== Polyribonucleotide 5'-hydroxyl-kinase Clp1 (CLP1) in Gallus gallus ==

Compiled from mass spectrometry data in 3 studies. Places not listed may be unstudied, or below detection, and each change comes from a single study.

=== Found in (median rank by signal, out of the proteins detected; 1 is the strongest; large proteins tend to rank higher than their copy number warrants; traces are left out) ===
bursa of Fabricius (Gallus gallus with Reticuloendotheliosis virus) — no. 2500 of 5600 (1 study)
DT40 cells — no. 2800 of 6100 (1 study)

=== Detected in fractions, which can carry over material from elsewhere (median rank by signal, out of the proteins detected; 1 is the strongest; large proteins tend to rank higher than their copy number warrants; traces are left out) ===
DT40 cells, chromatin — no. 1200 of 4200 (1 study)